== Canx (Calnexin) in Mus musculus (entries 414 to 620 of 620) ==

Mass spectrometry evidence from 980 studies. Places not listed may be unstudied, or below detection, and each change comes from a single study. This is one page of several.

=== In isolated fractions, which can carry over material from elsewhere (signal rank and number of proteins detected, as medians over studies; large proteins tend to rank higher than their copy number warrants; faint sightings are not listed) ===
• brain, synaptic vesicles — #160 of 3100 (1 study)
• lung, nuclear extract — #250 of 7400 (1 study)
• frontal cortex, synaptosomes — #160 of 3000 (1 study)
• kidney, nuclear extract — #250 of 7200 (1 study)
• dental epithelium, nucleus — #130 of 2000 (1 study)
• liver, cytoplasm — #240 of 6600 (1 study)
• gastrocnemius muscle, soluble fraction — #200 of 4300 (1 study)
• kidney, extracted fraction — #160 of 2300 (1 study)
• retina photoreceptor segments, photoreceptor segments — #180 of 3000 (1 study)
• cortical neurons, axons — #110 of 1100 (1 study)
• embryonic fibroblasts, chromatin gradient fraction 2 — #150 of 1900 (1 study)
• T-cell blasts, exosomes — #190 of 3100 (1 study)
• MC3T3-E1 cells, matrix vesicles — #140 of 1600 (1 study)
• C2C12 cells, cytoplasm — #290 of 6900 (1 study)
• spinal cord, insoluble fraction — #220 of 3800 (1 study)
• hippocampus, synaptic membranes — #190 of 2900 (1 study)
• tail tendon, soluble fraction — #190 of 2600 (1 study)
• testis, 80S ribosomes — #140 of 1400 (1 study)
• skeletal muscle, integral membranes — #120 of 1100 (1 study)
• cerebellum, synaptic membranes — #210 of 3000 (1 study)
• RAW264.7 cells, phagosomes — #210 of 2800 (1 study)
• prefrontal cortex, synaptic membranes — #220 of 3100 (1 study)
• striatum synaptosomes, synaptosomes — #200 of 2500 (1 study)
• inferior colliculus, synaptosome-enriched P2 fraction — #280 of 4700 (1 study)
• striatum, synaptosomes — #370 of 7800 (1 study)
• heart left ventricle, soluble fraction — #260 of 3800 (1 study)
• embryonic fibroblasts, chromatin gradient fraction 4 — #180 of 1900 (1 study)
• triceps brachii muscle, soluble fraction — #120 of 720 (1 study)
• gonadal white adipocytes, culture medium — #370 of 6900 (1 study)
• brown adipose tissue, mitochondria — #170 of 1500 (3 studies, 140 to 420)
• lung, insoluble fraction — #200 of 2000 (1 study)
• induced regulatory T cells, cell surface — #220 of 2400 (1 study)
• heart, membranes — #280 of 3800 (2 studies, 270 to 290)
• brain, synaptoneurosomes — #310 of 4300 (1 study)
• brown adipocytes, mitochondria — #270 of 3200 (1 study)
• Neuro-2a cells, soluble fraction — #170 of 1300 (1 study)
• striatum, crude synaptosomes — #140 of 830 (1 study)
• hippocampus, FACS-sorted mossy fiber synaptosomes — #240 of 2400 (1 study)
• cortical neuron neurites, neurites — #340 of 4500 (1 study)
• bronchoalveolar lavage fluid, extracellular vesicles — #93 of 330 (1 study)
• cortical neurons, membranes — #230 of 1900 (1 study)
• embryonic fibroblasts, chromatin gradient fraction 3 — #170 of 990 (1 study)
• neocortex, polysomes — #240 of 2000 (1 study)
• liver, mitochondria — #240 of 2000 (7 studies, 180 to 300)
• cerebellar neurons, axons — #180 of 1100 (1 study)
• striatum, synaptic membranes — #290 of 2700 (2 studies, 240 to 340)
• 4T1 cells, big extracellular vesicles — #140 of 620 (1 study)
• brain, mitochondria — #280 of 2400 (3 studies, 250 to 490)
• liver, post-nuclear supernatant — #360 of 3800 (1 study)
• liver, nucleus — #300 of 2800 (1 study)
• MH-S cells, extracellular vesicles — #380 of 4300 (1 study)
• brain, nucleus — #330 of 3100 (1 study)
• embryonic stem cells, nuclear extract — #340 of 3200 (2 studies, 200 to 490)
• hippocampus, P2 membrane fraction — #320 of 2900 (1 study)
• early differentiated embryonic stem cells, chromatin — #390 of 4200 (1 study)
• neocortex, 80S ribosomes — #290 of 2200 (1 study)
• blood plasma, extracellular vesicles — #220 of 1200 (2 studies, 120 to 320)
• cerebral cortex, cytosol — #570 of 8200 (1 study)
• M1 myeloid leukemia cells, cell surface — #200 of 990 (1 study)
• synaptosomes — #350 of 3000 (1 study)
• dermal microvascular endothelial cells, extracellular vesicles — #370 of 3300 (1 study)
• brain, amyloid plaques — #160 of 610 (1 study)
• iKras PDAC cells, OOPS organic phase — #330 of 2600 (1 study)
• hippocampus, cytosol — #590 of 7800 (1 study)
• lung, soluble fraction — #290 of 1900 (1 study)
• epiblast stem cells, chromatin — #420 of 4000 (1 study)
• brain, myelin — #220 of 1000 (3 studies, 25 to 310)
• cerebral cortex, synaptic membranes — #240 of 1100 (1 study)
• brain, synaptosomes — #310 of 1800 (1 study)
• pancreatic cancer cells, cell surface — #180 of 590 (1 study)
• liver, membranes — #440 of 3500 (1 study)
• Tm1 cells, culture medium — #230 of 940 (1 study)
• Melan-a cells, culture medium — #220 of 850 (1 study)
• tail tendon, high salt/SDS extract — #260 of 1100 (1 study)
• 3T3-J2 fibroblasts, culture medium — #250 of 1100 (1 study)
• pluripotent stem cells, chromatin — #580 of 5600 (1 study)
• iKras PDAC cells, RNA-bound proteins (OOPS interface) — #410 of 2600 (1 study)
• sciatic nerve, myelin — #250 of 1000 (1 study)
• heart, mitochondria — #380 of 2000 (3 studies, 230 to 660)
• RAW264.7 cells, extracellular vesicles — #270 of 930 (1 study)
• TKE2 cells, extracellular vesicles — #310 of 1200 (1 study)
• brain, pericentric heterochromatin — #480 of 2800 (1 study)
• embryonic stem cells, mitotic chromosomes — #520 of 3100 (1 study)
• kidney tubular epithelial cells, mitochondria — #350 of 1400 (1 study)
• 9091 pancreatic cancer cells, culture medium — #500 of 2700 (1 study)
• stem cells, chromatin — #640 of 4300 (1 study)
• small intestinal epithelial cells, cytosol — #720 of 4900 (1 study)
• T-cell blasts, T-cell immunological synaptosomes — #600 of 3300 (1 study)
• B16-F10 cells, extracellular vesicles — #420 of 1500 (1 study)
• embryonic stem cells, nucleus — #800 of 5400 (2 studies, 560 to 1000)
• primary hepatocytes, culture medium — #580 of 2900 (1 study)
• kidney, mitochondria — #440 of 1600 (1 study)
• skeletal muscle, soluble fraction — #620 of 3100 (1 study)
• brain endothelial cells, extracellular vesicles — #830 of 4900 (1 study)
• 8661 pancreatic cancer cells, culture medium — #660 of 2600 (1 study)
• C2C12 cells, nucleus — #1000 of 5800 (1 study)
• embryonic stem cells, chromatin — #1000 of 3500 (3 studies, 780 to 1200)
• bone marrow neutrophils, neutrophil extracellular traps (Mus musculus with SFTS virus) — #1100 of 4200 (1 study)
• bone marrow neutrophils, neutrophil extracellular traps — #1400 of 4600 (1 study)
• bone marrow, cytoplasm — #2100 of 8000 (1 study)

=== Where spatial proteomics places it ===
• endoplasmic reticulum — cortical neurons, kidney, liver, tibialis anterior muscle
• endoplasmic reticulum and golgi apparatus — E14TG2a cells

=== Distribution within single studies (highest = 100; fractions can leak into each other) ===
• liver 100, kidney 71, brain 55
• lung 100, thymus 63, kidney 62, spleen 44
• 4-cell embryo 100, late 2-cell embryo 97, MII oocytes 90, late 1-cell embryo 79, down to morula 45
• liver nucleus 100, brain nucleus 79, brain pericentric heterochromatin 47, liver pericentric heterochromatin 10
• tendon 100, muscle-tendon junction 42, skeletal muscle 39
• cultured microglia 100, microglia 71, BV-2 cells 37
• bone marrow 100, spleen 98, brain 94, small intestine 89, down to skeletal muscle 17
• fractions of neural stem cells: nucleus 100, whole 90, cytosol 22
• fractions of 4T1 cells: motile vesicles 100, 2800 g pellet 60, blebbisomes 45, large extracellular vesicles 20, down to small extracellular vesicles 3

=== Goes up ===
• LPS + IL-4 stimulation vs naive — primary B cells from mouse lymph nodes, activated in culture — 2.9× (n=3)
• activated vs naive — primary B cells from mouse lymph nodes — 3.7× (n=3)
• LPS and IL-4 (24 h) vs naive — CD19+ B cells sorted from lymph nodes of adult C57BL/6 mice — 2.6× (n=3)
• anti-CD40 (40 h) vs naive — B cells purified from lymph nodes of adult C57BL/6 mice — 2.2× (n=3)
• anti-CD40 + IL-4 (40 h) vs naive — B cells purified from lymph nodes of adult C57BL/6 mice — 2.7× (n=3)
• anti-IgM (40 h) vs naive — B cells purified from lymph nodes of adult C57BL/6 mice — 2.3× (n=3)
• anti-IgM + anti-CD40 (40 h) vs naive — B cells purified from lymph nodes of adult C57BL/6 mice — 2.2× (n=3); this study has 2 more such comparisons
• Candida albicans infection (5 days) vs PBS injection — flow-sorted bone marrow neutrophils of adult mice — 1.6× (n=3)
• leukemia with homozygous mutant IL7R vs control pro/pre-B cells — sorted CD45-intermediate B220-intermediate IgM-negative pro- and pre-B cell precursors from bone marrow of mice — 1.7× (n=3)
• Fa2h knockout vs wild type, at 13 months of age — myelin purified from brains of mice — 1.4× (n=3)
• cold (6 °C) for 7 days vs thermoneutrality (30 °C) — crude mitochondrial fraction from brown adipose tissue of adult mice — 1.7× (n=3)
• 12 weeks high-fat diet vs chow diet, in wild type — brown adipose tissue of mice — 1.4× (n=4)
• 24 h anti-CD3/CD28 activation vs resting, wild type — naive CD4 T cells sorted from lymph nodes of mice — 1.8× (n=3)
• CD3/CD28 activation for 48 h vs non-stimulated, empty vector — primary CD4+ T cells from mice transduced with an empty vector — 1.6× (n=4)
• wild-type C. rodentium-attached cells (6 dpi) vs uninfected — EpCAM+ colonic epithelial cells sorted from distal colon of C57BL/6 mice — 1.4× (n=3)
• CRM12 C. rodentium-attached cells (6 dpi) vs uninfected — EpCAM+ colonic epithelial cells sorted from distal colon of C57BL/6 mice — 1.5× (n=3)
• CYLD-deficient vs wild-type, day 3 of reprogramming — mouse embryonic fibroblasts and early iPSC colonies during reprogramming with Yamanaka factors — 2.1× (n=3)
• CYLD-deficient vs wild-type, day 4 of reprogramming — mouse embryonic fibroblasts and early iPSC colonies during reprogramming with Yamanaka factors — 1.8× (n=3)
• 4 weeks high-fat diet then 4 weeks chow vs 8 weeks regular chow — epididymal visceral white adipose tissue of mice — 1.6× (n=5)
• hypoxia (10% O2) 24 h vs normoxia — mouse HL-1 cardiomyocyte cells — 1.7× (n=3)
• hypoxia (10% O2) 48 h vs normoxia — mouse HL-1 cardiomyocyte cells — 2.1× (n=3)
• wild-type Citrobacter rodentium infection vs uninfected — intestinal epithelial cells isolated from the colon of mice — 1.5× (n=2)
• Mycobacterium tuberculosis infection (MOI 5, 24 h) vs uninfected — J774.2 mouse macrophage cells — 1.5× (n=3)
• Slc33a1 knockout with empty vector vs Slc33a1 cDNA add-back — Slc33a1 knockout KPK mouse lung cancer cells — 1.4× (n=3)
• IL-4 vs untreated — cultured primary mouse mast cells — 1.5× (n=4)
• day 21 vs day 7 of osteogenic differentiation — matrix vesicles isolated from extracellular matrix of MC3T3-E1 mouse osteoblast cultures — 2.6× (n=3)
• 4F mini-oocytes (day 21) vs in vivo fully grown oocytes — oocyte-like cells (mini-oocytes) induced in culture from mouse embryonic stem cells vs fully grown oocytes collected from ovaries of mice — 1.6× (n=3)
• beta-cell Atg7 knockout vs littermate control — islets of Langerhans from young adult mice — 1.6× (n=3)
• heat stress vs control — mouse RAW264.7 macrophage cells — 1.5× (n=3)
• IFN-γ activation vs resting — phagosomes isolated from RAW264.7 mouse macrophages — 2.2× (n=3)
• Maea conditional knockout (Vav1-Cre) vs wild type — sorted blood reticulocytes of mice — 1.4× (n=2)
• Pkp2 conditional knockout vs control — right ventricle of mice — 1.4× (n=5)
• zygotene vs leptotene spermatocytes — sorted male germ cells from mouse testis — 1.7× (n=3)
• activated (CD11a-positive) vs control (CD11a-negative) CD4+ T cells, in P2rx7 knockout mice — flow-sorted splenic CD4+ T cells from Plasmodium chabaudi-infected mice at day 6 of infection — 1.7× (n=3)

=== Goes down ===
• low-quality vs standard-quality feeder layer, medium at 6 h — conditioned medium of lethally irradiated mouse 3T3-J2 fibroblast feeder cells — 4.3× (n=3)
• 8-cell embryo vs 4-cell embryo — mouse oocytes and preimplantation embryos — 1.7× (n=3)
• trametinib plus nintedanib (3 days) vs untreated — secreted proteins in concentrated culture supernatant of mouse 9091 pancreatic cancer cells — 3.4× (n=3)
• trametinib plus nintedanib (7 days) vs untreated — secreted proteins in concentrated culture supernatant of mouse 9091 pancreatic cancer cells — 1.7× (n=3)
• blastocyst vs full-grown oocyte — blastocysts from C57BL/6J female x PWK/PhJ male mice, cultured in vitro from 8-cell embryos vs full-grown oocytes of C57BL/6J female mice — 2.2× (n=2)
• Compound 27 Elovl1 inhibitor (7 days) vs vehicle — membrane fraction of bone marrow cells from INR leukemic mice co-cultured with bone marrow endothelial cells — 1.9× (n=3)
• Rbm20 P635L knock-in vs wild type — NP-40 soluble fraction of left ventricles of 14-17 week old mice — 1.3× (n=6)
• postnatal day 30 vs postnatal day 1, wild type — whole lenses of postnatal day 30 C57BL/6J mice vs whole lenses of postnatal day 1 C57BL/6J mice — 2× (n=3)
• liver-specific Lonp1 knockout vs wild type — liver of mice — 1.9× (n=3)
• 32 °C vs 37 °C, both in 350 mOsm/l medium — quiescent primary lung fibroblasts from mice, grown to confluence in culture — 1.5× (n=2)
• BB94 vs DMSO — conditioned medium of cultured pancreatic cancer cells derived from KPCP mouse tumors — 2.7× (n=3)
• smooth muscle-specific LRP1 knockout vs wild type — superior mesenteric artery of 14-week-old mice — 1.7× (n=4)

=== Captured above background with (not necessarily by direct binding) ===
• CD5-OST pull-down vs wild-type control pull-down, not stimulated — Strep-Tactin pull-downs from short-term expanded primary CD4+ T cells of mice — 6.6× (n=3)
• CD5-OST pull-down vs wild-type control pull-down, anti-CD3 and anti-CD4 stimulation for 30 s — Strep-Tactin pull-downs from short-term expanded primary CD4+ T cells of mice — 9.2× (n=3)
• CD5-OST pull-down vs wild-type control pull-down, anti-CD3 and anti-CD4 stimulation for 120 s — Strep-Tactin pull-downs from short-term expanded primary CD4+ T cells of mice — 9.8× (n=3)
• CD5-OST pull-down vs wild-type control pull-down, anti-CD3 and anti-CD4 stimulation for 300 s — Strep-Tactin pull-downs from short-term expanded primary CD4+ T cells of mice — 4.4× (n=3)
• CD5-OST pull-down vs wild-type control pull-down, pervanadate for 300 s — Strep-Tactin pull-downs from short-term expanded primary CD4+ T cells of mice — 4.2× (n=3)
• CD2-OST pull-down vs untagged wild-type control, non-stimulated — Strep-Tactin pull-downs from primary CD4+ T cells of mice — 8.1× (n=3)
• CD2-OST pull-down vs untagged wild-type control, both after 5 min anti-CD2 stimulation — Strep-Tactin pull-downs from primary CD4+ T cells of mice — 7.6× (n=3)
• TUBA4A pull-down vs GFP alone — affinity pull-downs from cultured mouse cells — quantified only in TUBA4A bait (n=8)
• with biotin-phenol vs without biotin-phenol, wild-type TBK1 — streptavidin pull-downs of protease-protected autophagosome content from APEX2-LC3B-expressing mouse embryonic fibroblasts — 2.6× (n=4, technical repeats)
• TurboID pull-down vs general negative control — TurboID streptavidin pull-downs from mouse embryonic fibroblast cells — 2.5× (n=5)
• BirA*-LSD1 pull-down vs BirA*-NLS, before retinoic acid — streptavidin pull-downs from mouse embryonic stem cells stably expressing BirA* fusion proteins — 3.4× (n=4)
• TRF2 ChIP vs IgG ChIP — ChIP pull-downs of crosslinked chromatin from mouse R1E embryonic stem cells — 3.6× (n=4)
• hydroxylamine-treated vs no-hydroxylamine control, untreated cells — acyl-biotin exchange pull-downs from immortalized mouse bone marrow-derived macrophages — 12× (n=3)
• hydroxylamine-treated vs no-hydroxylamine control, LPS-stimulated cells — acyl-biotin exchange pull-downs from immortalized mouse bone marrow-derived macrophages — 12× (n=3)
• TRF2 ChIP vs IgG ChIP — ChIP pull-downs of crosslinked chromatin from mouse liver — 2.3× (n=4)
• APEX2-CCNF biotinylation with biotin-phenol vs without biotin-phenol — streptavidin pull-downs from mouse N2a cells stably expressing myc-APEX2-CCNF — 10× (n=3)
• B2 SINE 5' fragment RNA pull-down vs biotin-only pull-down — sciatic nerve axoplasm of mice, pulled down with biotinylated RNA — 4× (n=3)
• B2 SINE 3' fragment RNA pull-down vs biotin-only pull-down — sciatic nerve axoplasm of mice, pulled down with biotinylated RNA — 3.4× (n=3)
• wild-type anti-SPPL2c pull-down vs Sppl2c knockout pull-down — anti-SPPL2c pull-downs from mouse testis — 7.6× (n=2)

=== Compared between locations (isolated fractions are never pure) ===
• big EVs vs small EVs — Mus musculus 4T1 cells — 8.2× higher (n=3)
• MoVes vs small EVs — extracellular vesicles from mouse 4T1 breast cancer cells — 38× higher (n=3)
• MoVes vs large EVs — extracellular vesicles from mouse 4T1 breast cancer cells — 4.2× higher (n=3)
• brain capillary fraction vs whole brain lysate — Mus musculus — 1.8× higher (n=4)
• isolated brain endothelial cells vs full brain tissue — Mus musculus — 2.3× higher (n=4)
• cTECs vs mTECs — Mus musculus — 1.3× lower (n=3)
• heart vs skeletal muscle — Mus musculus — 1.5× lower (n=4)
• crypt region (Paneth cell-enriched) vs smooth muscle — laser-capture microdissected regions of mouse small intestine — 1.6× higher (n=3)
• liver vs brain — Mus musculus — 1.8× higher (n=2)
• pericentric heterochromatin vs whole nuclei, liver — Mus musculus liver — 8.7× lower (n=3)
• lung vs liver — Mus musculus membranes — 3.7× higher (n=3)
• nucleus vs cytosol — mouse neural stem cells — 3.6× higher (n=4)
• pDC vs cDC2 — Mus musculus — 1.5× higher (n=4)
• outer nuclear layer vs photoreceptor segments, in control mice — Mus musculus — 1.8× higher (n=6)
• epithelial cell-enriched fraction vs whole jejunum tissue — Mus musculus — 1.9× higher (n=9)
• TIS vs parental cell lysate — Mus musculus T-cell blasts — 3.2× lower (n=3)
• exosomes vs parental cell lysate — Mus musculus T-cell blasts — 1.6× higher (n=3)
• tendon vs central muscle — soleus muscle of mice, dissected into parts — 2.4× higher (n=4)
• tendon vs muscle-tendon junction — soleus muscle of mice, dissected into parts — 2.2× higher (n=4)

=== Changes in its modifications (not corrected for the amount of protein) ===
• S553 phosphorylation (P35564): EPO vs untreated, wild-type JAK2 — mouse Ba/F3 pro-B cells expressing JAK2 — 2.1× lower (n=4)
• S553 phosphorylation (P35564): 32 °C vs 37 °C, both in 350 mOsm/l medium — quiescent primary lung fibroblasts from mice, grown to confluence in culture — 1.5× lower (n=2)
• S56 phosphorylation (P35564): JAK2 V617F vs wild-type JAK2, both untreated — mouse Ba/F3 pro-B cells expressing JAK2 — 7.6× higher (n=4)
• S56 phosphorylation (P35564): EPO vs untreated, wild-type JAK2 — mouse Ba/F3 pro-B cells expressing JAK2 — 5.7× higher (n=4)
• S56 phosphorylation (P35564): K3 tauopathy transgenic vs wild type, both vehicle-treated — brain hemispheres of mice — 1.7× higher (n=4)
• S56 phosphorylation (P35564): K3 tauopathy model vs wild type, both vehicle-treated — left brain hemisphere (without cerebellum) of male mice — 2.1× higher (n=4)
• S56 phosphorylation (P35564): pilocarpine-induced status epilepticus vs mock treatment, both 24 h after, diazepam given to both — hippocampus of adult male C57BL/6N mice — 2× higher (n=4)
• S56 phosphorylation (P35564): 32 °C vs 37 °C, both in 350 mOsm/l medium — quiescent primary lung fibroblasts from mice, grown to confluence in culture — 2.2× lower (n=2)
• S563 phosphorylation (P35564): EPO vs untreated, wild-type JAK2 — mouse Ba/F3 pro-B cells expressing JAK2 — 2× lower (n=4)
• S569 phosphorylation (P35564): 32 °C vs 37 °C, both in 350 mOsm/l medium — quiescent primary lung fibroblasts from mice, grown to confluence in culture — 1.7× lower (n=2)
• S582 phosphorylation (P35564): hepatocyte Lkb1 knockout vs wild type, fasted — liver of adult male fasted mice with inducible hepatocyte-specific Lkb1 deletion or Cre-negative Lkb1 flox littermate controls — 18× lower (n=4)
• T561 phosphorylation (P35564): 32 °C vs 37 °C, both in 350 mOsm/l medium — quiescent primary lung fibroblasts from mice, grown to confluence in culture — 1.8× lower (n=2)